**TCDM_05134 (UTP-monosaccharide-1-phosphate uridylyltransferase), Trypanosoma cruzi**

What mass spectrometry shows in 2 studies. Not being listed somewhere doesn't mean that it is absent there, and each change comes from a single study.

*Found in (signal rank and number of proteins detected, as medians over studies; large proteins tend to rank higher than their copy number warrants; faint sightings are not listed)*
cultured cells: no. 1100 of 3400 (2 studies, 690 to 1400)
cultured cells (Trypanosoma cruzi with Rattus norvegicus): no. 1800 of 3100 (1 study)

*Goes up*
Trypanosoma cruzi Sylvio X10 metacyclic trypomastigotes purified from culture vs Trypanosoma cruzi Sylvio X10 epimastigotes from axenic culture; metacyclic trypomastigotes vs epimastigotes: 1.4× (n=4)

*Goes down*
Trypanosoma cruzi Sylvio X10 amastigotes purified from infected H9-C2 cardiomyocyte cultures vs Trypanosoma cruzi Sylvio X10 epimastigotes from axenic culture; amastigotes vs epimastigotes: 1.5× (n=4)
Trypanosoma cruzi Sylvio X10 cell culture-derived trypomastigotes from infected H9-C2 cardiomyocyte cultures vs Trypanosoma cruzi Sylvio X10 epimastigotes from axenic culture; cell-derived trypomastigotes vs epimastigotes: 1.4× (n=4)